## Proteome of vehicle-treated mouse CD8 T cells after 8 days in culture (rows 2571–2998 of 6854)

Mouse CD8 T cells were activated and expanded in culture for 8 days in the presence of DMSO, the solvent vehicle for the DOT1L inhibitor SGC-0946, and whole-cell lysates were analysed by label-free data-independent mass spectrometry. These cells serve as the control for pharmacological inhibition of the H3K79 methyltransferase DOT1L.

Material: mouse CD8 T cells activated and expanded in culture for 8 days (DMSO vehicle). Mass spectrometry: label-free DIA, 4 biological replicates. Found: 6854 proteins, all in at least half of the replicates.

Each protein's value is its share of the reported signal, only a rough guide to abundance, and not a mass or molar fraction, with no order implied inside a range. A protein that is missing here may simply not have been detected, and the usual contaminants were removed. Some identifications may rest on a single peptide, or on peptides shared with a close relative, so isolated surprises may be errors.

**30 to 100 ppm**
Aminoacylase-1 (Acy1)
Serine/threonine-protein kinase A-Raf (Araf/Braf/Raf1)
BRCA2 and CDKN1A-interacting protein (Bccip)
Basigin (Bsg)
Coiled-coil domain-containing protein 22 (Ccdc22)
Coiled-coil domain-containing protein 88B (Ccdc88b)
Copper chaperone for superoxide dismutase (Ccs)
Chromatin assembly factor 1 subunit B (Chaf1b)
Chromodomain-helicase-DNA-binding protein 7 (Chd7/Chd2/Chd1/…)
Charged multivesicular body protein 5 (Chmp5)
CXXC motif containing zinc binding protein (Czib)
Probable ATP-dependent RNA helicase DDX41 (Ddx41)
ATP-dependent RNA helicase DDX51 (Ddx51)
DnaJ homolog subfamily B member 6 (Dnajb6)
Destrin (Dstn)
Zinc phosphodiesterase ELAC protein 2 (Elac2)
Ectonucleoside triphosphate diphosphohydrolase 6 (Entpd6)
Exocyst complex component 3 (Exoc3)
Histone-lysine N-methyltransferase EZH2 (Ezh2)
Polypeptide N-acetylgalactosaminyltransferase 2 (Galnt2)
Guanine nucleotide-binding protein-like 3-like protein (Gnl3l)
E3 ubiquitin-protein ligase HUWE1 (Huwe1)
Interleukin-4 receptor subunit alpha (Il4r)
Integrator complex subunit 10 (Ints10)
Interleukin-1 receptor-associated kinase 4 (Irak4)
Importin subunit alpha-3 (Kpna4)
Leucine-rich repeat flightless-interacting protein 1 (Lrrfip1)
Mediator of DNA damage checkpoint protein 1 (Mdc1)
Unconventional myosin-Ie (Myo1e/Myo1f)
Protein NDRG3 (Ndrg3)
NADH dehydrogenase [ubiquinone] 1 alpha subcomplex assembly factor 2 (Ndufaf2)
Peptide-N(4)-(N-acetyl-beta-glucosaminyl)asparagine amidase (Ngly1)
NIF3-like protein 1 (Nif3l1)
E3 SUMO-protein ligase NSE2 (Nsmce2)
FMR1-interacting protein NUFIP2 (Nufip2)
Platelet-activating factor acetylhydrolase IB subunit alpha1 (Pafah1b3)
Ethanolamine-phosphate cytidylyltransferase (Pcyt2)
Glycerol-3-phosphate phosphatase (Pgp)
PHD finger protein 6 (Phf6)
Polyamine-modulated factor 1-binding protein 1 (Pmfbp1)
Bifunctional polynucleotide phosphatase/kinase (Pnkp)
DNA-directed RNA polymerases I, II, and III subunit RPABC3 (Polr2h)
Ribonuclease P protein subunit p29 (Pop4)
Inorganic pyrophosphatase 2, mitochondrial (Ppa2)
Protein kinase C alpha type (Prkca)
PH and SEC7 domain-containing protein 4 (Psd4)
DNA repair protein RAD50 (Rad50)
Rap1 GTPase-GDP dissociation stimulator 1 (Rap1gds1)
Regulator of G-protein signaling 19 (Rgs19)
E3 ubiquitin-protein ligase RING1 (Ring1/Rnf2)
Receptor-interacting serine/threonine-protein kinase 1 (Ripk1)
RNA 3'-terminal phosphate cyclase (RtcA)
SLAM family member 7 (Slamf7)
Vacuolar-sorting protein SNF8 (Snf8)
Sorting nexin-27 (Snx27)
Serine palmitoyltransferase 2 (Sptlc2)
Syntaxin-binding protein 5 (Stxbp5)
Tax1-binding protein 1 homolog (Tax1bp1)
Tubulin-folding cofactor B (Tbcb)
Transmembrane emp24 domain-containing protein 2 (Tmed2)
Trafficking protein particle complex subunit 1 (Trappc1)
Thioredoxin reductase 2, mitochondrial (Txnrd2/Txnrd1)
Ubiquitin-conjugating enzyme E2 C (Ube2c)
Valine--tRNA ligase, mitochondrial (Vars2)
YTH domain-containing family protein 1 (Ythdf1/Ythdf3/Ythdf2)
Zinc finger X-chromosomal protein (Zfx)

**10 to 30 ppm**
Protein AATF (Aatf)
ATP-dependent translocase ABCB1 (Abcb1a)
ATP-binding cassette sub-family F member 3 (Abcf3)
sn-1-specific diacylglycerol lipase ABHD11 (Abhd11)
BRISC complex subunit Abraxas 2 (Abraxas2)
Acetyl-CoA carboxylase 2 (Acacb/Acaca)
Short/branched chain specific acyl-CoA dehydrogenase, mitochondrial (Acadsb)
Cytoplasmic aconitate hydratase (Aco1)
Acyl-coenzyme A thioesterase 6 (Acot6/Acot5/Acot2)
Peroxisomal acyl-coenzyme A oxidase 3 (Acox3)
Lysophosphatidic acid phosphatase type 6 (Acp6)
Disintegrin and metalloproteinase domain-containing protein 17 (Adam17)
1-acyl-sn-glycerol-3-phosphate acyltransferase alpha (Agpat1)
1-acyl-sn-glycerol-3-phosphate acyltransferase gamma (Agpat3)
S-adenosylhomocysteine hydrolase-like protein 1 (Ahcyl1)
A-kinase anchor protein 12 (Akap12)
Aflatoxin B1 aldehyde reductase member 2 (Akr7a2)
Aldehyde dehydrogenase X, mitochondrial (Aldh1b1)
N-acetylglucosamine-6-phosphate deacetylase (Amdhd2)
Anaphase-promoting complex subunit 1 (Anapc1)
Anoctamin-10 (Ano10)
AP-3 complex subunit mu-1 (Ap3m1)
DCC-interacting protein 13-alpha (Appl1)
Rho GTPase-activating protein 25 (Arhgap25)
AT-rich interactive domain-containing protein 4B (Arid4b)
E3 ubiquitin-protein ligase ARIH1 (Arih1)
ADP-ribosylation factor-like protein 6-interacting protein 4 (Arl6ip4)
Armadillo repeat-containing protein 1 (Armc1)
Isoaspartyl peptidase/L-asparaginase (Asrgl1)
ATPase family AAA domain-containing protein 2 (Atad2)
Ubiquitin-like-conjugating enzyme ATG3 (Atg3)
Ubiquitin-like modifier-activating enzyme ATG7 (Atg7)
Sodium/potassium-transporting ATPase subunit alpha-4 (Atp1a4)
V-type proton ATPase 116 kDa subunit a 2 (Atp6v0a2)
V-type proton ATPase subunit D (Atp6v1d)
BMP-2-inducible protein kinase (Bmp2k)
Bromodomain-containing protein 1 (Brd1)
Bromodomain-containing protein 2 (Brd2)
BRO1 domain-containing protein BROX (Brox)
Biotinidase (Btd)
Complement C4-B (C4b)
Splicing factor Cactin (Cactin)
Histone-arginine methyltransferase CARM1 (Carm1)
E3 ubiquitin-protein ligase CBL-B (Cblb)
Coiled-coil domain-containing protein 25 (Ccdc25)
Cyclin-A2 (Ccna2)
Centriolar coiled-coil protein of 110 kDa (Ccp110)
T-cell surface glycoprotein CD8 alpha chain (Cd8a)
Cyclin-dependent kinase 7 (Cdk7)
Phosphatidate cytidylyltransferase 2 (Cds2)
Chondroitin sulfate synthase 1 (Chsy1)
Chromosome transmission fidelity protein 18 homolog (Chtf18)
C-type lectin domain family 2 member D (Clec2d)
Clathrin interactor 1 (Clint1)
CAP-Gly domain-containing linker protein 1 (Clip1)
Polyribonucleotide 5'-hydroxyl-kinase Clp1 (Clp1)
CCR4-NOT transcription complex subunit 6-like (Cnot6l)
CCR4-NOT transcription complex subunit 9 (Cnot9)
Conserved oligomeric Golgi complex subunit 1 (Cog1)
Protoheme IX farnesyltransferase, mitochondrial (Cox10)
Cleavage stimulation factor subunit 2 tau variant (Cstf2t)
Di-N-acetylchitobiase (Ctbs)
CST complex subunit CTC1 (Ctc1)
Protein CTLA-2-alpha (Ctla2a)
Cullin-2 (Cul2)
Cullin-3 (Cul3)
Aspartate--tRNA ligase, mitochondrial (Dars2)
DDB1- and CUL4-associated factor 7 (Dcaf7)
dCTP pyrophosphatase 1 (Dctpp1)
Probable ATP-dependent RNA helicase DDX10 (Ddx10)
ATP-dependent DNA helicase DDX31 (Ddx31)
ATP-dependent RNA helicase DDX54 (Ddx54)
Deoxyribose-phosphate aldolase (Dera)
ATP-dependent RNA helicase DHX30 (Dhx30)
ATP-dependent RNA helicase DHX33 (Dhx33)
Dynein axonemal assembly factor 10 (Dnaaf10)
DnaJ homolog subfamily C member 15 (Dnajc15)
Mitochondrial import inner membrane translocase subunit TIM14 (Dnajc19)
Deoxynucleotidyltransferase terminal-interacting protein 1 (Dnttip1)
Dipeptidyl peptidase 2 (Dpp7)
Protein dpy-30 homolog (Dpy30)
Dr1-associated corepressor (Drap1)
Segment polarity protein dishevelled homolog DVL-2 (Dvl2)
Cytoplasmic dynein 1 intermediate chain 2 (Dync1i2)
Protein EFR3 homolog A (Efr3a)
Translation initiation factor eIF2B subunit delta (Eif2b4)
Eukaryotic translation initiation factor 4 gamma 3 (Eif4g3)
Elongator complex protein 3 (Elp3)
ER membrane protein complex subunit 10 (Emc10)
Endonuclease domain-containing 1 protein (Endod1)
Epidermal growth factor receptor substrate 15-like 1 (Eps15l1)
Endoplasmic reticulum-Golgi intermediate compartment protein 3 (Ergic3)
Acyl-CoA 6-desaturase (Fads2)
Protein FAM136A (Fam136a)
Protein FAM3C (Fam3c)
Protein FAM76B (Fam76b)
Squalene synthase (Fdft1)
FGFR1 oncogene partner 2 homolog (Fgfr1op2)
Formin-binding protein 4 (Fnbp4)
FAD-dependent oxidoreductase domain-containing protein 1 (Foxred1)
Plasma alpha-L-fucosidase (Fuca2)
Alpha-(1,6)-fucosyltransferase (Fut8)
GA-binding protein alpha chain (Gabpa)
Polypeptide N-acetylgalactosaminyltransferase 1 (Galnt1)
Polypeptide N-acetylgalactosaminyltransferase 12 (Galnt12)
Golgi to ER traffic protein 4 homolog (Get4)
DNA replication complex GINS protein PSF1 (Gins1)
DNA replication complex GINS protein PSF3 (Gins3)
ARF GTPase-activating protein GIT2 (Git2)
GEM-interacting protein (Gmip)
Mannose-1-phosphate guanylyltransferase regulatory subunit alpha (Gmppa)
GMP reductase 2 (Gmpr2)
Glutamate-rich WD repeat-containing protein 1 (Grwd1)
Gasdermin-D (Gsdmd)
Glycogen synthase kinase-3 beta (Gsk3b)
Glutathione synthetase (Gss)
Glutathione S-transferase theta-2 (Gstt2)
General transcription factor 3C polypeptide 5 (Gtf3c5)
Granzyme C (Gzmc)
GDH/6PGL endoplasmic bifunctional protein (H6pd)
Very-long-chain (3R)-3-hydroxyacyl-CoA dehydratase 3 (Hacd3)
Histone deacetylase 3 (Hdac3)
Hepatoma-derived growth factor-related protein 3 (Hdgfl3)
Protein HIRA (Hira)
HIRA-interacting protein 3 (Hirip3)
3-keto-steroid reductase/17-beta-hydroxysteroid dehydrogenase 7 (Hsd17b7)
Inactive hydroxysteroid dehydrogenase-like protein 1 (Hsdl1)
Protein HTATIP2 (Htatip2)
Serine protease HTRA4 (Htra4)
Huntingtin (Htt)
Inhibitor of nuclear factor kappa-B kinase subunit beta (Ikbkb)
Interleukin-10 receptor subunit beta (Il10rb)
Integrin-linked kinase-associated serine/threonine phosphatase 2C (Ilkap)
Phosphatidylinositol 3,4,5-trisphosphate 5-phosphatase 2 (Inppl1/Inpp5d)
Integrator complex subunit 1 (Ints1)
Integrator complex subunit 11 (Ints11)
Integrator complex subunit 12 (Ints12)
Integrator complex subunit 13 (IntS13)
Integrator complex subunit 5 (Ints5)
Importin-11 (Ipo11)
Inositol 1,4,5-triphosphate receptor associated 2 (Irag2)
Interferon regulatory factor 2-binding protein 2 (Irf2bp2)
Probable E3 ubiquitin-protein ligase IRF2BPL (Irf2bpl)
Ubiquitin-like protein ISG15 (Isg15)
Integrin alpha-E (Itgae)
Intersectin-2 (Itsn2)
Transcription factor JunD (Jund)
Histone acetyltransferase KAT7 (Kat7)
Lysine-specific histone demethylase 1A (Kdm1a)
Kinesin-like protein KIF18B (Kif18b/Kif18a)
Kinesin-like protein KIF21B (Kif21b)
Kinetochore-associated protein 1 (Kntc1)
Importin subunit alpha-7 (Kpna6/Kpna1)
Protein KRI1 homolog (Kri1)
Serine beta-lactamase-like protein LACTB, mitochondrial (Lactb)
Probable leucine--tRNA ligase, mitochondrial (Lars2)
Inner nuclear membrane protein Man1 (Lemd3)
Leukocyte immunoglobulin-like receptor subfamily B member 4A (Lilrb4a)
Protein LLP homolog (Llph)
Leupaxin (Lpxn)
Lipopolysaccharide-responsive and beige-like anchor protein (Lrba)
Leucine-rich repeat and calponin homology domain-containing protein 4 (Lrch4)
Protein LSM14 homolog A (Lsm14a)
ADP-ribose glycohydrolase MACROD1 (Macrod1)
Mannosyl-oligosaccharide 1,2-alpha-mannosidase IB (Man1a2)
Dual specificity mitogen-activated protein kinase kinase 3 (Map2k3)
Serine/threonine-protein kinase MARK2 (Mark2)
Mitochondrial antiviral-signaling protein (Mavs)
Protein max (Max)
Methyl-CpG-binding domain protein 3 (Mbd3)
Methylcrotonoyl-CoA carboxylase subunit alpha, mitochondrial (Mccc1)
Methylcrotonoyl-CoA carboxylase beta chain, mitochondrial (Mccc2)
Mediator of RNA polymerase II transcription subunit 25 (Med25)
RNA N(6)-adenosine-methyltransferase METTL16 (Mettl16)
Methyltransferase-like 26 (Mettl26)
Microfibrillar-associated protein 1A (Mfap1a/Mfap1b)
Alpha-1,6-mannosyl-glycoprotein 2-beta-N-acetylglucosaminyltransferase (Mgat2)
Transport and Golgi organization protein 1 homolog (Mia3)
MICOS complex subunit Mic10 (Micos10)
MICOS complex subunit MIC13 (Micos13)
Mis18-binding protein 1 (Mis18bp1)
Protein MIX23 (Mix23)
DNA mismatch repair protein Mlh1 (Mlh1)
Mixed lineage kinase domain-like protein (Mlkl)
MOB kinase activator 3A (Mob3a)
U3 small nucleolar ribonucleoprotein protein MPP10 (Mphosph10)
Large ribosomal subunit protein uL14m (Mrpl14)
Large ribosomal subunit protein bL19m (Mrpl19)
Large ribosomal subunit protein uL30m (Mrpl30)
Large ribosomal subunit protein mL49 (Mrpl49)
Large ribosomal subunit protein mL51 (Mrpl51)
Large ribosomal subunit protein mL66 (Mrps18a)
Male-specific lethal 1 homolog (Msl1)
Mitochondrial peptide methionine sulfoxide reductase (Msra)
NADH-ubiquinone oxidoreductase chain 1 (Mtnd1)
Unconventional myosin-IXb (Myo9b)
N-alpha-acetyltransferase 25, NatB auxiliary subunit (Naa25)
NEDD8-activating enzyme E1 regulatory subunit (Nae1)
Nibrin (Nbn)
Condensin-2 complex subunit G2 (Ncapg2)
Nuclear cap-binding protein subunit 3 (Ncbp3)
Neutral cholesterol ester hydrolase 1 (Nceh1)
Nck-associated protein 1 (Nckap1/Nckap1l)
Protein arginine methyltransferase NDUFAF7, mitochondrial (Ndufaf7)
NADH dehydrogenase [ubiquinone] 1 beta subcomplex subunit 2, mitochondrial (Ndufb2)
NADH dehydrogenase [ubiquinone] iron-sulfur protein 5 (Ndufs5)
NADH dehydrogenase [ubiquinone] flavoprotein 3, mitochondrial (Ndufv3)
Serine/threonine-protein kinase Nek7 (Nek7)
Serine/threonine-protein kinase Nek9 (Nek9)
NHL repeat-containing protein 3 (Nhlrc3)
Neurolysin, mitochondrial (Nln)
Glucocorticoid receptor (Nr3c1)
Ribosome biogenesis protein NSA2 homolog (Nsa2)
Histone-lysine N-methyltransferase NSD2 (Nsd2)
5'-nucleotidase (Nt5e)
Cytosolic Fe-S cluster assembly factor NUBP1 (Nubp1)
Tudor-interacting repair regulator protein (Nudt16l1)
ADP-ribose pyrophosphatase, mitochondrial (Nudt9)
Nucleoporin p58/p45 (Nup58)
Optic atrophy 3 protein homolog (Opa3)
ORM1-like protein 2 (Ormdl2)
Inactive ubiquitin thioesterase OTULINL (Otulinl)
Protein kinase C and casein kinase substrate in neurons protein 2 (Pacsin2)
Phosphoprotein associated with glycosphingolipid-enriched microdomains 1 (Pag1)
Protein mono-ADP-ribosyltransferase PARP10 (Parp10)
Prenylcysteine oxidase 1-like (Pcyox1l)
Choline-phosphate cytidylyltransferase A (Pcyt1a)
Pyruvate dehydrogenase protein X component, mitochondrial (Pdhx)
PDZ and LIM domain protein 5 (Pdlim5)
Pyruvate dehydrogenase phosphatase regulatory subunit, mitochondrial (Pdpr)
Pyridoxal-dependent decarboxylase domain-containing protein 1 (Pdxdc1)
Peroxisomal membrane protein 11B (Pex11b)
Peroxisomal membrane protein PEX14 (Pex14)
Prefoldin subunit 5 (Pfdn5)
Lysine-specific demethylase PHF2 (Phf2)
Phosphatidylinositol 4,5-bisphosphate 3-kinase catalytic subunit delta isoform (Pik3cd)
Protein PIMREG (Pimreg)
Peptidyl-prolyl cis-trans isomerase NIMA-interacting 4 (Pin4)
Phosphatidylinositol 5-phosphate 4-kinase type-2 alpha (Pip4k2a)
Inactive phospholipase C-like protein 2 (Plcl2)
Phospholipid scramblase 1 (Plscr1)
Phospholipid scramblase 3 (Plscr3)
RNA-binding protein PNO1 (Pno1)
Pogo transposable element with ZNF domain (Pogz)
DNA polymerase delta subunit 3 (Pold3)
DNA-directed RNA polymerase I subunit RPA1 (Polr1a)
DNA-directed RNA polymerase I subunit RPA2 (Polr1b)
DNA-directed RNA polymerase I subunit RPA34 (Polr1g)
RING-type E3 ubiquitin-protein ligase PPIL2 (Ppil2)
Protoporphyrinogen oxidase (Ppox)
Protein phosphatase 1 regulatory subunit 3F (Ppp1r3f)
Nuclear inhibitor of protein phosphatase 1 (Ppp1r8)
Serine/threonine-protein phosphatase 6 regulatory subunit 3 (Ppp6r3)
Protein regulator of cytokinesis 1 (Prc1)
Phosphatidylinositol 3,4,5-trisphosphate-dependent Rac exchanger 1 protein (Prex1)
Protein PRRC1 (Prrc1)
Protein PRRC2A (Prrc2a)
Proteasome assembly chaperone 1 (Psmg1)
Pentatricopeptide repeat-containing protein 2, mitochondrial (Ptcd2)
Focal adhesion kinase 1 (Ptk2/Ptk2b)
Receptor-type tyrosine-protein phosphatase alpha (Ptpra)
6-pyruvoyl tetrahydrobiopterin synthase (Pts)
Pumilio homolog 2 (Pum2/Pum1)
tRNA pseudouridine synthase Pus10 (Pus10)
Uncharacterized protein FLJ45252 homolog (Q6PIU9)
Uncharacterized protein KIAA1143 homolog (Q8K039)
Protein C19orf12 homolog (Q8WUR0)
Queuine tRNA-ribosyltransferase catalytic subunit 1 (Qtrt1)
Ras-related protein Rab-19 (Rab19)
Rab GTPase-binding effector protein 2 (Rabep2)
E3 ubiquitin-protein ligase RAD18 (Rad18)
Ran-binding protein 9 (Ranbp9)
Probable RNA-binding protein 19 (Rbm19)
RNA-binding protein 4 (Rbm4/Rbm4b)
RNA-binding protein 5 (Rbm5)
Regulator of G-protein signaling 10 (Rgs10)
GTP-binding protein Rheb (Rheb)
Chaperone Ric-8A (Ric8a)
Ribosomal oxygenase 1 (Riox1)
Rho-associated protein kinase 1 (Rock1/Rock2)
Ribulose-phosphate 3-epimerase (Rpe)
Ribosome production factor 1 (Rpf1)
Active regulator of SIRT1 (Rps19bp1)
RNA polymerase-associated protein RTF1 homolog (Rtf1)
RWD domain-containing protein 4 (Rwdd4)
Histone deacetylase complex subunit SAP130 (Sap130)
SR-related and CTD-associated factor 8 (Scaf8)
Secretory carrier-associated membrane protein 4 (Scamp4)
Protein SCO2 homolog, mitochondrial (Sco2)
Protein transport protein Sec16A (Sec16a)
Selenoprotein F (Selenof)
Semaphorin-4B (Sema4b)
Selenide, water dikinase 2 (Sephs2)
Histone-lysine N-methyltransferase SETD7 (Setd7)
SH2 domain-containing protein 2A (Sh2d2a)
Endophilin-B1 (Sh3glb1)
Endophilin-B2 (Sh3glb2)
Src-like-adapter 2 (Sla2)
Zinc transporter 7 (Slc30a7)
Ribosome biogenesis protein SLX9 homolog (Slx9)
Structural maintenance of chromosomes protein 6 (Smc6)
Histone-lysine N-methyltransferase SMYD3 (Smyd3)
U1 small nuclear ribonucleoprotein C (Snrpc)
Beta-2-syntrophin (Sntb2)
Sorting nexin-6 (Snx6)
SLIT-ROBO Rho GTPase-activating protein 2 (Srgap2)
Signal transducer and activator of transcription 2 (Stat2)
Stromal interaction molecule 2 (Stim2)
Syntaxin-12 (Stx12)
Syntaxin-4 (Stx4)
Syntaxin-5 (Stx5)
SURP and G-patch domain-containing protein 1 (Sugp1)
Inactive C-alpha-formylglycine-generating enzyme 2 (Sumf2)
ATP-dependent RNA helicase SUPV3L1, mitochondrial (Supv3l1)
Synaptojanin-2-binding protein (Synj2bp)
Transcription initiation factor TFIID subunit 9B (Taf9b/Taf9)
F-box-like/WD repeat-containing protein TBL1XR1 (Tbl1xr1/Tbl1x)
Transforming growth factor beta-1 proprotein (Tgfb1)
Nucleolysin TIAR (Tial1)
Transmembrane protein 209 (Tmem209)
Thioredoxin-related transmembrane protein 2 (Tmx2)
Thioredoxin-related transmembrane protein 4 (Tmx4)
Tumor necrosis factor alpha-induced protein 8-like protein 2 (Tnfaip8l2)
Transportin-2 (Tnpo2)
Toll-interacting protein (Tollip)
TP53-binding protein 1 (Tp53bp1)
Trafficking protein particle complex subunit 4 (Trappc4)
Tripartite motif-containing protein 14 (Trim14)
Tripartite motif-containing protein 59 (Trim59)
Tetratricopeptide repeat protein 1 (Ttc1)
Tubulin alpha-8 chain (Tuba8)
Tubulin beta-2A chain (Tubb2a/Tubb6/Tubb2b)
Gamma-tubulin complex component 2 (Tubgcp2)
Ubiquitin-like modifier-activating enzyme 6 (Uba6)
E3 ubiquitin-protein ligase UBR5 (Ubr5)
Ufm1-specific protease 2 (Ufsp2)
UTP--glucose-1-phosphate uridylyltransferase (Ugp2)
Protein unc-45 homolog A (Unc45a)
Ubiquitin carboxyl-terminal hydrolase 10 (Usp10)
Ubiquitin carboxyl-terminal hydrolase 19 (Usp19)
Protein VAC14 homolog (Vac14)
Protein virilizer homolog (Virma)
Vacuolar ATPase assembly protein VMA12 (Vma12)
Vacuolar protein sorting-associated protein 26B (Vps26b)
Vacuolar protein sorting-associated protein 33B (Vps33b)
Vacuolar protein sorting-associated protein 37B (Vps37b)
Vam6/Vps39-like protein (Vps39)
V-type immunoglobulin domain-containing suppressor of T-cell activation (Vsir)
Wings apart-like protein homolog (Wapl)
WD repeat-containing protein 55 (Wdr55)
tRNA (34-2'-O)-methyltransferase regulator WDR6 (Wdr6)
WD repeat-containing protein 76 (Wdr76)
ATPase WRNIP1 (Wrnip1)
Tyrosine--tRNA ligase, mitochondrial (Yars2)
Transcriptional repressor protein YY1 (Yy1)
Z-DNA-binding protein 1 (Zbp1)
Protein archease (Zbtb8os)
Zinc finger MIZ domain-containing protein 1 (Zmiz1/Zmiz2)
Zinc finger protein 593 (Znf593)
Zinc finger protein 638 (Znf638)
Protein ZNRD2 (Znrd2)
Zinc finger protein ZPR1 (Zpr1)